== N-acetylglucosamine-6-sulfatase (I79_019923), Cricetulus griseus [G3I8P7] ==

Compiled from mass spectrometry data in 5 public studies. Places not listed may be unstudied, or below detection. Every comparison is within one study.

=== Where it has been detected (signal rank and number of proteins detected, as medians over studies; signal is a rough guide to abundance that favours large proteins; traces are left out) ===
* CHO cells — no. 740 of 1100 (1 study)
* CHO-K1GS cells — no. 2200 of 4700 (1 study)
* CHO-K1 cells — no. 2600 of 5000 (2 studies, 2300 to 2900)

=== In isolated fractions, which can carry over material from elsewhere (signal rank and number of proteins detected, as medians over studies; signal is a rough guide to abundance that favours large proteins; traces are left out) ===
* CHO cells, subcellular fractions pooled — no. 650 of 4600 (1 study)
* CHO cells, culture medium — no. 410 of 1400 (1 study)